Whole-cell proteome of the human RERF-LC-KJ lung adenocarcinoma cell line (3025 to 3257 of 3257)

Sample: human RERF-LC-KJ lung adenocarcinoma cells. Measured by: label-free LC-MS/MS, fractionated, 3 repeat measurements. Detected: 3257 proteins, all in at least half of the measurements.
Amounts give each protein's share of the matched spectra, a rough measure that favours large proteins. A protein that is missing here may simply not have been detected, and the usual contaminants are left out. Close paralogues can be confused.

Gene	Protein id	Protein	Amount (ppm)	Detected in
CTBP1	Q13363	C-terminal-binding protein 1	24	2/3
SCCPDH	Q8NBX0	Saccharopine dehydrogenase-like oxidoreductase	24	2/3
AFG2B	Q9BVQ7	ATPase family gene 2 protein homolog B	24	2/3
SH3BP1	Q9Y3L3	SH3 domain-binding protein 1	24	2/3
WDR81	Q562E7	WD repeat-containing protein 81	24	2/3
TOP1	P11387	DNA topoisomerase 1	24	2/3
MIS12	Q9H081	Protein MIS12 homolog	24	2/3
RSL1D1	O76021	Ribosomal L1 domain-containing protein 1	24	2/3
TAOK3	Q9H2K8	Serine/threonine-protein kinase TAO3	24	2/3
MECR	Q9BV79	Enoyl-[acyl-carrier-protein] reductase, mitochondrial	24	2/3
TRIM3	O75382	Tripartite motif-containing protein 3	24	2/3
COBLL1	Q53SF7	Cordon-bleu protein-like 1	24	2/3
SYTL2	Q9HCH5	Synaptotagmin-like protein 2	24	2/3
SAMD9	Q5K651	Sterile alpha motif domain-containing protein 9	24	2/3
MAGT1	Q9H0U3	Dolichyl-diphosphooligosaccharide--protein glycosyltransferase subunit MAGT1	24	2/3
ENG	P17813	Endoglin	24	2/3
SLMAP	Q14BN4	Sarcolemmal membrane-associated protein	24	2/3
FKRP	Q9H9S5	Ribitol 5-phosphate transferase FKRP	24	2/3
EDEM3	Q9BZQ6	ER degradation-enhancing alpha-mannosidase-like protein 3	24	2/3
SDC4	P31431	Syndecan-4	24	2/3
ITPK1	Q13572	Inositol-tetrakisphosphate 1-kinase	24	2/3
ARHGAP21	Q5T5U3	Rho GTPase-activating protein 21	24	2/3
RNF214	Q8ND24	RING finger protein 214	24	2/3
VCPIP1	Q96JH7	Deubiquitinating protein VCPIP1	24	2/3
BCAT2	O15382	Branched-chain-amino-acid aminotransferase, mitochondrial	24	2/3
PAK2	Q13177	Serine/threonine-protein kinase PAK 2	24	2/3
MAP4K4	O95819	Mitogen-activated protein kinase kinase kinase kinase 4	24	2/3
YME1L1	Q96TA2	ATP-dependent zinc metalloprotease YME1L1	24	2/3
EHMT1	Q9H9B1	Histone-lysine N-methyltransferase EHMT1	24	2/3
YIPF3	Q9GZM5	Protein YIPF3	21	2/3
TELO2	Q9Y4R8	Telomere length regulation protein TEL2 homolog	21	2/3
PHLDA2	Q53GA4	Pleckstrin homology-like domain family A member 2	21	2/3
TMEM63A	O94886	Mechanosensitive cation channel TMEM63A	21	2/3
TEX10	Q9NXF1	Testis-expressed protein 10	21	2/3
EHBP1	Q8NDI1	EH domain-binding protein 1	21	2/3
KIAA0319L	Q8IZA0	Dyslexia-associated protein KIAA0319-like protein	21	2/3
SMC5	Q8IY18	Structural maintenance of chromosomes protein 5	21	2/3
MTRES1	Q9P0P8	Mitochondrial transcription rescue factor 1	21	2/3
PATJ	Q8NI35	InaD-like protein	21	2/3
CIAO1	O76071	Probable cytosolic iron-sulfur protein assembly protein CIAO1	21	2/3
NT5C	Q8TCD5	5'(3')-deoxyribonucleotidase, cytosolic type	21	2/3
MLKL	Q8NB16	Mixed lineage kinase domain-like protein	21	2/3
GTF2E2	P29084	Transcription initiation factor IIE subunit beta	21	2/3
MED30	Q96HR3	Mediator of RNA polymerase II transcription subunit 30	21	2/3
OPA3	Q9H6K4	Optic atrophy 3 protein	21	2/3
USP19	O94966	Ubiquitin carboxyl-terminal hydrolase 19	21	2/3
UQCRQ	O14949	Cytochrome b-c1 complex subunit 8	21	2/3
DNAJB2	P25686	DnaJ homolog subfamily B member 2	21	2/3
RPTOR	Q8N122	Regulatory-associated protein of mTOR	21	2/3
KIAA1217	Q5T5P2	Sickle tail protein homolog	21	2/3
SPG21	Q9NZD8	Maspardin	21	2/3
EIF4E2	O60573	Eukaryotic translation initiation factor 4E type 2	21	2/3
ARMCX3	Q9UH62	Armadillo repeat-containing X-linked protein 3	21	2/3
MCU	Q8NE86	Calcium uniporter protein, mitochondrial	21	2/3
NSMCE2	Q96MF7	E3 SUMO-protein ligase NSE2	21	2/3
IFITM2	Q01629	Interferon-induced transmembrane protein 2	21	3/3
CPSF3	Q9UKF6	Cleavage and polyadenylation specificity factor subunit 3	21	3/3
MRI1	Q9BV20	Methylthioribose-1-phosphate isomerase	21	3/3
SNRPGP15	A8MWD9	Putative small nuclear ribonucleoprotein G-like protein 15	21	3/3
SDSL	Q96GA7	Serine dehydratase-like	21	3/3
CCDC51	Q96ER9	Mitochondrial potassium channel	21	3/3
ISY1	Q9ULR0	Pre-mRNA-splicing factor ISY1 homolog	21	3/3
RCL1	Q9Y2P8	RNA 3'-terminal phosphate cyclase-like protein	21	3/3
BLOC1S1	P78537	Biogenesis of lysosome-related organelles complex 1 subunit 1	21	3/3
MRPL53	Q96EL3	Large ribosomal subunit protein mL53	21	3/3
NABP2	Q9BQ15	SOSS complex subunit B1	21	3/3
RAMAC	Q9BTL3	RNA guanine-N7 methyltransferase activating subunit	21	3/3
EXOSC5	Q9NQT4	Exosome complex component RRP46	21	3/3
YPEL5	P62699	Protein yippee-like 5	21	3/3
TRAPPC2L	Q9UL33	Trafficking protein particle complex subunit 2-like protein	21	3/3
CFAP298	P57076	Cilia- and flagella-associated protein 298	21	3/3
NENF	Q9UMX5	Neudesin	21	3/3
ADO	Q96SZ5	2-aminoethanethiol dioxygenase	21	3/3
RETSAT	Q6NUM9	All-trans-retinol 13,14-reductase	21	3/3
SVIP	Q8NHG7	Small VCP/p97-interacting protein	21	3/3
DPYSL5	Q9BPU6	Dihydropyrimidinase-related protein 5	21	3/3
FNDC3B	Q53EP0	Fibronectin type III domain-containing protein 3B	21	3/3
XAB2	Q9HCS7	Pre-mRNA-splicing factor SYF1	21	3/3
ARPP19	P56211	cAMP-regulated phosphoprotein 19	21	3/3
PLCD1	P51178	1-phosphatidylinositol 4,5-bisphosphate phosphodiesterase delta-1	21	3/3
MVB12A	Q96EY5	Multivesicular body subunit 12A	21	3/3
TOMM6	Q96B49	Mitochondrial import receptor subunit TOM6 homolog	21	3/3
SDAD1	Q9NVU7	Protein SDA1 homolog	21	3/3
LSM6	P62312	U6 snRNA-associated Sm-like protein LSm6	21	3/3
NDUFS6	O75380	NADH dehydrogenase [ubiquinone] iron-sulfur protein 6, mitochondrial	21	3/3
MSN	P26038	Moesin	21	3/3
NPTN	Q9Y639	Neuroplastin	21	3/3
TXN2	Q99757	Thioredoxin, mitochondrial	21	3/3
FIBP	O43427	Acidic fibroblast growth factor intracellular-binding protein	21	3/3
GULP1	Q9UBP9	PTB domain-containing engulfment adapter protein 1	21	3/3
VPS52	Q8N1B4	Vacuolar protein sorting-associated protein 52 homolog	21	3/3
METTL26	Q96S19	Methyltransferase-like 26	21	3/3
NDUFV3	P56181	NADH dehydrogenase [ubiquinone] flavoprotein 3, mitochondrial	21	3/3
SRC	P12931	Proto-oncogene tyrosine-protein kinase Src	21	3/3
TSC22D1	Q15714	TSC22 domain family protein 1	21	3/3
AKAP8L	Q9ULX6	A-kinase anchor protein 8-like	21	3/3
HOOK2	Q96ED9	Protein Hook homolog 2	21	3/3
DCTN6	O00399	Dynactin subunit 6	21	3/3
C2orf49	Q9BVC5	Ashwin	21	3/3
MRPL14	Q6P1L8	Large ribosomal subunit protein uL14m	21	3/3
AP2S1	P53680	AP-2 complex subunit sigma	21	3/3
FSIP2	Q5CZC0	Fibrous sheath-interacting protein 2	21	3/3
PAPOLA	P51003	Poly(A) polymerase alpha	21	3/3
RACGAP1	Q9H0H5	Rac GTPase-activating protein 1	21	3/3
POLD3	Q15054	DNA polymerase delta subunit 3	21	3/3
OCLN	Q16625	Occludin	21	3/3
RBM42	Q9BTD8	RNA-binding protein 42	21	3/3
SGPL1	O95470	Sphingosine-1-phosphate lyase 1	21	3/3
TTC19	Q6DKK2	Tetratricopeptide repeat protein 19, mitochondrial	21	3/3
MAFG	O15525	Transcription factor MafG	21	3/3
NOC3L	Q8WTT2	Nucleolar complex protein 3 homolog	21	3/3
KNSTRN	Q9Y448	Small kinetochore-associated protein	21	3/3
BPHL	Q86WA6	Serine hydrolase BPHL	21	3/3
ATG16L1	Q676U5	Autophagy-related protein 16-1	21	3/3
SH3BP4	Q9P0V3	SH3 domain-binding protein 4	21	3/3
OSBPL11	Q9BXB4	Oxysterol-binding protein-related protein 11	21	3/3
PLK1	P53350	Serine/threonine-protein kinase PLK1	21	3/3
COX20	Q5RI15	Cytochrome c oxidase assembly protein COX20, mitochondrial	21	3/3
VARS2	Q5ST30	Valine--tRNA ligase, mitochondrial	21	3/3
MRFAP1	Q9Y605	MORF4 family-associated protein 1	21	3/3
RO60	P10155	RNA-binding protein RO60	21	3/3
NMI	Q13287	N-myc-interactor	21	3/3
PUM2	Q8TB72	Pumilio homolog 2	21	3/3
KPNA6	O60684	Importin subunit alpha-7	21	3/3
HINT1	P49773	Adenosine 5'-monophosphoramidase HINT1	21	3/3
GHITM	Q9H3K2	Growth hormone-inducible transmembrane protein	21	3/3
SF3B5	Q9BWJ5	Splicing factor 3B subunit 5	21	3/3
SGSH	P51688	N-sulphoglucosamine sulphohydrolase	21	3/3
HOOK3	Q86VS8	Protein Hook homolog 3	21	3/3
NDUFAF1	Q9Y375	Complex I intermediate-associated protein 30, mitochondrial	21	3/3
MORF4L2	Q15014	Mortality factor 4-like protein 2	21	3/3
TMEM200C	A6NKL6	Transmembrane protein 200C	21	3/3
CDC34	P49427	Ubiquitin-conjugating enzyme E2 R1	21	3/3
CNN2	Q99439	Calponin-2	21	3/3
KPNA5	O15131	Importin subunit alpha-6	21	3/3
MRPS17	Q9Y2R5	Small ribosomal subunit protein uS17m	21	3/3
TMEM30A	Q9NV96	Cell cycle control protein 50A	21	2/3
SHMT1	P34896	Serine hydroxymethyltransferase, cytosolic	21	2/3
MARCKSL1	P49006	MARCKS-related protein	21	2/3
TTC39C	Q8N584	Tetratricopeptide repeat protein 39C	21	2/3
HDAC4	P56524	Histone deacetylase 4	21	2/3
GRSF1	Q12849	G-rich sequence factor 1	21	2/3
NFYC	Q13952	Nuclear transcription factor Y subunit gamma	21	2/3
OS9	Q13438	Protein OS-9	21	2/3
BET1L	Q9NYM9	BET1-like protein	21	2/3
TPPP	O94811	Tubulin polymerization-promoting protein	21	2/3
POLQ	O75417	DNA polymerase theta	21	2/3
NELFB	Q8WX92	Negative elongation factor B	21	2/3
EXOC6B	Q9Y2D4	Exocyst complex component 6B	21	2/3
NDUFV1	P49821	NADH dehydrogenase [ubiquinone] flavoprotein 1, mitochondrial	21	2/3
PTPN6	P29350	Tyrosine-protein phosphatase non-receptor type 6	21	2/3
PIGT	Q969N2	GPI-anchor transamidase component PIGT	21	2/3
CCDC137	Q6PK04	Coiled-coil domain-containing protein 137	21	2/3
TUBA1A	Q71U36	Tubulin alpha-1A chain	21	2/3
FHOD1	Q9Y613	FH1/FH2 domain-containing protein 1	21	2/3
LYSMD2	Q8IV50	LysM and putative peptidoglycan-binding domain-containing protein 2	21	2/3
AKT1	P31749	RAC-alpha serine/threonine-protein kinase	21	2/3
AHR	P35869	Aryl hydrocarbon receptor	21	2/3
XPO4	Q9C0E2	Exportin-4	21	2/3
RIOX1	Q9H6W3	Ribosomal oxygenase 1	21	2/3
AAAS	Q9NRG9	Aladin	21	2/3
PWWP4	A0A494C071	Putative PWWP domain-containing DNA repair factor 4	21	2/3
CTSC	P53634	Dipeptidyl peptidase 1	21	2/3
SMAP1	Q8IYB5	Stromal membrane-associated protein 1	21	2/3
ZGPAT	Q8N5A5	Zinc finger CCCH-type with G patch domain-containing protein	21	2/3
STK24	Q9Y6E0	Serine/threonine-protein kinase 24	21	2/3
BRD4	O60885	Bromodomain-containing protein 4	19	2/3
HMBS	P08397	Porphobilinogen deaminase	19	2/3
ERGIC3	Q9Y282	Endoplasmic reticulum-Golgi intermediate compartment protein 3	19	2/3
PDRG1	Q9NUG6	p53 and DNA damage-regulated protein 1	19	2/3
PTPRJ	Q12913	Receptor-type tyrosine-protein phosphatase eta	19	2/3
DHRS7B	Q6IAN0	Dehydrogenase/reductase SDR family member 7B	19	2/3
NADK2	Q4G0N4	NAD kinase 2, mitochondrial	19	2/3
PARVA	Q9NVD7	Alpha-parvin	19	2/3
CCDC134	Q9H6E4	Coiled-coil domain-containing protein 134	19	2/3
UFM1	P61960	Ubiquitin-fold modifier 1	19	2/3
TSEN34	Q9BSV6	tRNA-splicing endonuclease subunit Sen34	19	2/3
RAB4B	P61018	Ras-related protein Rab-4B	19	2/3
PIR	O00625	Pirin	19	2/3
SAP30BP	Q9UHR5	SAP30-binding protein	19	2/3
LPGAT1	Q92604	Acyl-CoA:lysophosphatidylglycerol acyltransferase 1	19	2/3
EIF4A2	Q14240	Eukaryotic initiation factor 4A-II	19	2/3
ENDOD1	O94919	Endonuclease domain-containing 1 protein	19	2/3
GUK1	Q16774	Guanylate kinase	19	2/3
C6orf120	Q7Z4R8	UPF0669 protein C6orf120	19	2/3
SHOC2	Q9UQ13	Leucine-rich repeat protein SHOC-2	19	2/3
BHLHA15	Q7RTS1	Class A basic helix-loop-helix protein 15	19	2/3
HIKESHI	Q53FT3	Protein Hikeshi	19	2/3
GATD1	Q8NB37	Glutamine amidotransferase-like class 1 domain-containing protein 1	19	2/3
FAM50A	Q14320	Protein FAM50A	19	2/3
ARID1A	O14497	AT-rich interactive domain-containing protein 1A	19	2/3
RBMXL1	Q96E39	RNA binding motif protein, X-linked-like-1	19	2/3
PDIA5	Q14554	Protein disulfide-isomerase A5	19	2/3
KRR1	Q13601	KRR1 small subunit processome component homolog	19	2/3
ATP6V0A1	Q93050	V-type proton ATPase 116 kDa subunit a 1	19	2/3
RDH14	Q9HBH5	Retinol dehydrogenase 14	19	2/3
FLYWCH2	Q96CP2	FLYWCH family member 2	19	2/3
RRP7A	Q9Y3A4	Ribosomal RNA-processing protein 7 homolog A	19	2/3
MGMT	P16455	Methylated-DNA--protein-cysteine methyltransferase	19	2/3
TRIQK	Q629K1	Triple QxxK/R motif-containing protein	18	2/3
GLT8D1	Q68CQ7	Glycosyltransferase 8 domain-containing protein 1	18	2/3
FAIM	Q9NVQ4	Fas apoptotic inhibitory molecule 1	18	2/3
ARHGAP12	Q8IWW6	Rho GTPase-activating protein 12	18	2/3
ITPR1	Q14643	Inositol 1,4,5-trisphosphate-gated calcium channel ITPR1	18	2/3
NBAS	A2RRP1	NBAS subunit of NRZ tethering complex	18	2/3
CCDC9	Q9Y3X0	Coiled-coil domain-containing protein 9	18	2/3
VAV2	P52735	Guanine nucleotide exchange factor VAV2	18	2/3
DGKA	P23743	Diacylglycerol kinase alpha	18	2/3
UQCC4	Q4G0I0	Ubiquinol-cytochrome c reductase complex assembly factor 4	18	2/3
CHURC1	Q8WUH1	Protein Churchill	18	2/3
QSER1	Q2KHR3	Glutamine and serine-rich protein 1	18	2/3
IKBKG	Q9Y6K9	NF-kappa-B essential modulator	18	2/3
NDUFAF5	Q5TEU4	Arginine-hydroxylase NDUFAF5, mitochondrial	18	2/3
ATP6AP1	Q15904	V-type proton ATPase subunit S1	18	2/3
NOC2L	Q9Y3T9	Nucleolar complex protein 2 homolog	18	2/3
ZFYVE26	Q68DK2	Zinc finger FYVE domain-containing protein 26	18	2/3
OVCA2	Q8WZ82	Esterase OVCA2	18	2/3
GDPD3	Q7L5L3	Lysophospholipase D GDPD3	18	2/3
NDUFS5	O43920	NADH dehydrogenase [ubiquinone] iron-sulfur protein 5	18	2/3
PDLIM2	Q96JY6	PDZ and LIM domain protein 2	18	2/3
UBTF	P17480	Nucleolar transcription factor 1	18	2/3
RABEPK	Q7Z6M1	Rab9 effector protein with kelch motifs	18	2/3
EPHX1	P07099	Epoxide hydrolase 1	18	2/3
CDKAL1	Q5VV42	Threonylcarbamoyladenosine tRNA methylthiotransferase	18	2/3
MED8	Q96G25	Mediator of RNA polymerase II transcription subunit 8	18	2/3
QPCTL	Q9NXS2	Glutaminyl-peptide cyclotransferase-like protein	18	2/3
PSIP1	O75475	PC4 and SFRS1-interacting protein	18	2/3
ACTR10	Q9NZ32	Actin-related protein 10	18	2/3
FAM136A	Q96C01	Protein FAM136A	18	2/3
CTSB	P07858	Cathepsin B	18	2/3
OXR1	Q8N573	Oxidation resistance protein 1	18	2/3
OGT	O15294	UDP-N-acetylglucosamine--peptide N-acetylglucosaminyltransferase 110 kDa subunit	18	2/3
BPNT2	Q9NX62	Golgi-resident adenosine 3',5'-bisphosphate 3'-phosphatase	18	2/3